I79_002368 – Brain-specific angiogenesis inhibitor 1-associated protein 2 in Cricetulus griseus [G3GX55]

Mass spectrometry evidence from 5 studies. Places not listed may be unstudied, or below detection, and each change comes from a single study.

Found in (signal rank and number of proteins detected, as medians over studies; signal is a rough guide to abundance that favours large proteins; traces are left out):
  CHO-K1GS cells	rank 690 of 4700 (1 study)
  CHO-K1 cells	rank 780 of 4400 (3 studies, 540 to 810)
  V79 cells	rank 810 of 2200 (1 study)

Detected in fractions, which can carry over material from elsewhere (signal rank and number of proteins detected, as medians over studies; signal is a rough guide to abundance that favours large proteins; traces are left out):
  CHO cells, subcellular fractions pooled	rank 670 of 4600 (1 study)